# Small molecules and lipids in white adipose tissue of sedentary adult male F344 rats

This profile comes from white adipose tissue of 6-month-old male Fischer 344 rats kept as sedentary controls alongside an endurance training cohort. The controls spent 15 minutes a day, 5 days a week, for 8 weeks on a treadmill that did not move. Powdered tissue was analysed by untargeted reversed-phase LC-MS in positive ion mode.

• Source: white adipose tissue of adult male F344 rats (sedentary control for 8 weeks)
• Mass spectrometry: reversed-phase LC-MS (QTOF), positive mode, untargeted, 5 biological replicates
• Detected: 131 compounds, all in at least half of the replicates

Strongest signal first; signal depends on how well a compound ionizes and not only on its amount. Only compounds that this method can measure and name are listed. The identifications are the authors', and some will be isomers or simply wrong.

1. LPC 16:0
2. LPC 20:4
3. LPC 18:2
4. LPC 20:3
5. PC 34:1
6. PC 36:2
7. DG 34:2
8. PC 36:4
9. PC 34:2
10. DG 36:3
11. LPC 18:1
12. PC 36:3
13. PC 32:0
14. PC 32:1
15. CAR 18:1
16. SM 34:2;O2
17. CAR 16:0
18. DG 34:1
19. SM 42:2;O2
20. CAR 4:0
21. CAR 6:0
22. CAR 18:0
23. MG 18:1
24. DG 18:1_18:1
25. PC 38:6
26. PC 28:0
27. MG 16:0
28. CAR 2:0
29. CAR 18:2
30. CAR 8:0
31. PC 30:0
32. PC 34:3
33. SM 36:2;O2
34. LPC 17:0
35. PC 40:8
36. Choline
37. SM 36:1;O2
38. Nicotinamide
39. PC 35:2
40. LPC 16:1
41. DG 32:0
42. CAR 14:0
43. PC 40:6
44. DG 32:1
45. Creatine
46. SM 42:1;O2
47. LPC 15:0
48. Deoxyguanosine
49. PC 32:2
50. SM 32:1;O2
51. Pantothenic acid
52. CAR 10:0
53. SM 40:1;O2
54. CAR 16:1
55. PC 34:4
56. CAR 14:1
57. Glucose
58. CAR 5:0
59. CAR 12:0
60. LPE 18:0
61. LPC 20:0
62. LPC 14:0
63. PC 33:2
64. Cholesterol
65. Inosine
66. SM 35:1;O2
67. Pyroglutamic acid
68. Phenylalanine
69. Sphingosine
70. Proline
71. Hypoxanthine
72. Uric acid
73. Alanine
74. Uracil
75. CAR 4:0;OH
76. CAR 3:0
77. Tryptophan
78. Glycerophosphocholine
79. Leucine or Isoleucine
80. LPE 18:2
81. Guanine
82. MG 14:0
83. Sphingosine 1-phosphate
84. Leucine
85. CAR 16:2
86. CAR 20:0
87. CAR 14:2
88. Tyrosine
89. CAR 10:1
90. Leu-Pro
91. GMP
92. Ile-Pro
93. Glycocholic acid
94. 5'-Methylthioadenosine
95. CAR 16:3
96. Sphinganine
97. CAR 5:0;OH
98. Valine
99. CAR 12:1
100. FA 18:1
101. Methionine
102. Kynurenine
103. Isoleucine
104. gamma-Glutamylleucine
105. Glutamine
106. Pyridoxamine
107. FA 16:1
108. Deoxycholic acid
109. Serotonin
110. Urocanic acid
111. CAR 10:0;OH
112. Biliverdin
113. N-Acetylneuraminic acid
114. Indole-3-propionic acid
115. Hippuric acid
116. Cytidine
117. CAR 8:0;OH
118. gamma-Glutamyltyrosine
119. Glu-Phe
120. FA 12:0;NH2
121. Ile-Ile
122. gamma-Glutamylisoleucine
123. Ile-Val
124. gamma-Glutamylmethionine
125. Bilirubin
126. Ser-Leu
127. Phe-Phe
128. CAR 8:1
129. CAR 11:0
130. CAR 5:1
131. Lysine

Choline-containing glycerophospholipids dominate, led by LPC 16:0, LPC 20:4 and LPC 18:2, with diacylglycerols and sphingomyelins close behind. Short-chain acylcarnitines such as butyryl- (CAR 4:0) and hexanoylcarnitine (CAR 6:0) rank fairly high here, above several long-chain species. Triacylglycerols, the main stored lipid of fat cells, are not among the annotated features.